## rpl7 (60S ribosomal protein L7) in Xenopus tropicalis [A0A803KHR9]

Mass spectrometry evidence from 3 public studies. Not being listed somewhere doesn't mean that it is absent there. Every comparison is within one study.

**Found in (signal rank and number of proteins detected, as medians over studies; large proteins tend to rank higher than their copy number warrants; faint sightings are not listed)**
- embryo  rank 130 of 1900 (1 study)
- toe tip with claw  rank 230 of 2100 (1 study)
- toe tip  rank 370 of 2300 (1 study)
- back skin  rank 360 of 2100 (1 study)

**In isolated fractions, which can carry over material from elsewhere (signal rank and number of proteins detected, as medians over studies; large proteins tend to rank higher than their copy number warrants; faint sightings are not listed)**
- skin, stratum corneum  rank 300 of 1200 (1 study)

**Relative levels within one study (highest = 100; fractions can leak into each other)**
- toe tip with claw 100, back skin 50, toe tip 45

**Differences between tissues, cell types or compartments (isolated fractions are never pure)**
- clawed inner toe tips vs back skin [Xenopus tropicalis]: 2-fold higher (n=3)